== Mus musculus Myb – Transcriptional activator Myb ==

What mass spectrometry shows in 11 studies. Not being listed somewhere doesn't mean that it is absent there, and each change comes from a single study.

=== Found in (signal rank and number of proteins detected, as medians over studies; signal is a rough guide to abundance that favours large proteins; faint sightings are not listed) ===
* preCFU-E bone marrow progenitors [no. 2000 of 4400 (1 study)]
* preMegE bone marrow progenitors [no. 2000 of 4200 (1 study)]
* leukemia stem cells [no. 2500 of 6100 (2 studies, 1900 to 3200)]
* blood progenitor cells [no. 4200 of 8300 (1 study)]
* hematopoietic progenitor cells [no. 4500 of 6600 (1 study)]

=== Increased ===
* Slc6a6 (TauT) knockout vs wild type — Lin-negative leukemia stem cells sorted from spleens of leukemic mice — 1.5-fold (n=5)

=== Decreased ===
* TLR9 ligand added vs none, in Rock1 knockout B cells stimulated with anti-IgM and anti-CD40 — splenic CD23+ B cells from mice, purified and stimulated in vitro — 1.3-fold (n=4)
* midostaurin (100 nM, 24 h) vs untreated — subcellular fractions of mouse Ba/F3 cells expressing FLT3-ITD in the juxtamembrane domain — 2-fold (n=3)
* Compound 27 Elovl1 inhibitor (5 days) vs vehicle — cytoplasmic fraction of bone marrow cells from INR leukemic mice co-cultured with bone marrow endothelial cells — 1.6-fold (n=3)
* leukemia with heterozygous mutant IL7R vs control pro/pre-B cells — sorted CD45-intermediate B220-intermediate IgM-negative pro- and pre-B cell precursors from bone marrow of mice — 2-fold (n=3)
* leukemia with homozygous mutant IL7R vs control pro/pre-B cells — sorted CD45-intermediate B220-intermediate IgM-negative pro- and pre-B cell precursors from bone marrow of mice — 1.7-fold (n=3)

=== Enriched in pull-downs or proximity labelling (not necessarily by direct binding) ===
* HA-IKZF1 wild-type pull-down vs control cells pull-down — anti-HA pull-downs from mouse B3 pre-B cells — 44-fold (n=3)

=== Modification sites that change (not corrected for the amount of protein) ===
* S528 phosphorylation (P06876): Ybx1 shRNA knockdown vs non-targeting shRNA — mouse Ba/F3 pro-B cells expressing JAK2 V617F — 1.7-fold lower (n=4)